**DCTN2, Dynactin subunit 2 in Gallus gallus [Q9PTG6]**

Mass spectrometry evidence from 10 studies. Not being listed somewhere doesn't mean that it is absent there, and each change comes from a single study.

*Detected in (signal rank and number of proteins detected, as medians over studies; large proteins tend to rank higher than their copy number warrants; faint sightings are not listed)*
  brain	no. 280 of 6300 (1 study)
  embryonic fibroblasts	no. 330 of 2300 (1 study)
  skeletal muscle	no. 240 of 1000 (1 study)
  midbrain	no. 660 of 5800 (1 study)
  DT40 cells	no. 640 of 5100 (2 studies, 340 to 950)
  bursa of Fabricius (Gallus gallus with Reticuloendotheliosis virus)	no. 780 of 5600 (1 study)
  chondrogenic micromass culture	no. 980 of 5900 (1 study)
  breast muscle	no. 660 of 1300 (1 study)
  liver	no. 1300 of 3300 (2 studies, 540 to 2000)

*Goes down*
  chondrogenic micromass cultures from chicken embryonic limb bud chondroprogenitor cells; day 15 vs day 1 of chondrogenic culture: 2.5× (n=3)
  chondrogenic micromass cultures from chicken embryonic limb bud chondroprogenitor cells; day 6 vs day 1 of chondrogenic culture: 4.7× (n=3)

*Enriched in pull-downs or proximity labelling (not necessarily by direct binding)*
  pull-downs of centriolar satellites from sucrose gradient fractions of chicken DT40 cells expressing PCM1-GFP; anti-GFP pull-down of PCM1-GFP vs IgG control pull-down: 400× (n=5)
  pull-downs of centriolar satellites from sucrose gradient fractions of chicken STIL knockout DT40 cells expressing PCM1-GFP; anti-GFP pull-down of PCM1-GFP vs IgG control pull-down, in STIL knockout cells: 2200× (n=4)
  pull-downs of centriolar satellites from sucrose gradient fractions of chicken CEP152 knockout DT40 cells expressing PCM1-GFP; anti-GFP pull-down of PCM1-GFP vs IgG control pull-down, in CEP152 knockout cells: quantified only in anti-GFP PCM1 (n=3)